# Hydroxyacid-oxoacid transhydrogenase, mitochondrial (Adhfe1), Rattus norvegicus [Q4QQW3]

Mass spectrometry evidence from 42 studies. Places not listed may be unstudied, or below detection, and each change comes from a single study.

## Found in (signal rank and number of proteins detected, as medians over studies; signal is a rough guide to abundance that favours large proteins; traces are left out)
liver	rank 510 of 3000 (14 studies, middle half 440 to 630)
kidney tubules	rank 860 of 5900 (1 study)
kidney	rank 910 of 4000 (6 studies, 580 to 1300)
glomerulus	rank 1300 of 6200 (1 study)
primary hepatocytes	rank 800 of 2200 (1 study)
left ventricle	rank 1300 of 5400 (1 study)
submandibular gland	rank 1300 of 4700 (1 study)
right ventricle	rank 1400 of 5300 (1 study)
heart	rank 1300 of 4200 (9 studies, middle half 1100 to 2000)
heart ventricle	rank 940 of 2100 (1 study)
heart left ventricle	rank 1500 of 3300 (4 studies, 1000 to 1800)
muscle	rank 1000 of 1400 (1 study)
brain	rank 1800 of 2800 (3 studies, 1600 to 2500)
spinal cord	rank 2500 of 4900 (3 studies, 1700 to 4100)
hippocampus	rank 3400 of 8500 (2 studies, 2900 to 4000)
skeletal muscle	rank 2300 of 3400 (1 study)
lateral septum	rank 2500 of 3800 (1 study)
right atrium	rank 3200 of 5700 (1 study)
cerebral cortex	rank 2700 of 3900 (1 study)
left atrium	rank 3400 of 5600 (1 study)
trigeminal ganglion	rank 3200 of 4800 (1 study)
frontal cortex	rank 3500 of 5800 (2 studies, 3300 to 3800)

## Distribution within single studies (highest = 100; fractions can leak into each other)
left ventricle 100, right ventricle 71, right atrium 15, left atrium 12
liver 100, kidney 46, heart 14, brain 7
kidney 100, skeletal muscle 33

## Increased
spontaneously hypertensive vs Wistar Kyoto rats, both 30 weeks old, in frontal cortex of 30-week-old rats: 1.8-fold (n=4)
spontaneously hypertensive vs Wistar Kyoto rats, both 40 weeks old, in frontal cortex of 40-week-old rats: 1.7-fold (n=4)
ZSF1 obese HFpEF vs WKY control, in liver of rats: 4.4-fold (n=5)
Tbx18 transduction vs GFP transduction, in neonatal rat ventricular myocytes in culture: 1.8-fold (n=5)

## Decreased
doxorubicin vs saline, in hearts of young Sprague-Dawley rats, males and females pooled: 1.6-fold (n=6)

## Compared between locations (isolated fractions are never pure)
brain vs liver, in Rattus norvegicus: 6-fold lower (n=3)
kidney vs lung, in Rattus norvegicus: quantified only in kidney (n=8, technical repeats)
kidney vs liver, in Rattus norvegicus: 1.7-fold lower (n=3)
tubules vs glomeruli, after ex vivo perifusion, in Rattus norvegicus: 2.3-fold higher (n=3)
left atrium vs left ventricle, in heart tissue of rats: 7.5-fold lower (n=3)
liver vs brain, in Rattus norvegicus: 13-fold higher (n=8, technical repeats)
skeletal muscle vs liver, both fresh frozen, in Rattus norvegicus: 4-fold lower (n=4)
right atrium vs right ventricle, in heart tissue of rats: 4.7-fold lower (n=3)
leg muscle vs kidney, in Rattus norvegicus: 2.8-fold lower (n=4)
testis vs kidney, in Rattus norvegicus: quantified only in kidney (n=4)
testis vs liver, in Rattus norvegicus: quantified only in liver (n=3)